GAGE13 – G antigen 13, Homo sapiens

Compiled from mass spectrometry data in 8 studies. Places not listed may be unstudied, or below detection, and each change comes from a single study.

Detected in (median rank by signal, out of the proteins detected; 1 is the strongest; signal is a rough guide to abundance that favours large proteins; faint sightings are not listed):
1321N1 cells [rank 790 of 11000 (1 study)]
AMO-1 cells [rank 2300 of 5300 (1 study)]
NALM-6 cells [rank 4100 of 8100 (1 study)]
OPM-2 cells [rank 5500 of 8100 (1 study)]

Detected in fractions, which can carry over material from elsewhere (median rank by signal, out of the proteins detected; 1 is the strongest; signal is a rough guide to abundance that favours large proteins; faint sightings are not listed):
UL3 cells, acid-soluble proteins [rank 31 of 340 (1 study)]

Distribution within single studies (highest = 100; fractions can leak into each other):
A375 cells 100, SH-4 cells 40, SK-MEL-3 cells 24, SK-MEL-1 cells 22, down to RPMI-7951 cells 21
HLE cells 100, HLF cells 26, HuH-1 cells 14, PLC/PRF/5 cells 1, down to Hep3B cells 1
HLE cells 100, HLF cells 25, HuH-1 cells 14, PLC/PRF/5 cells 1, down to Hep3B cells 1

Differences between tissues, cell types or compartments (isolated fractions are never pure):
Homo sapiens; HLE cells vs PH5CH hepatocytes: quantified only in HLE (n=3)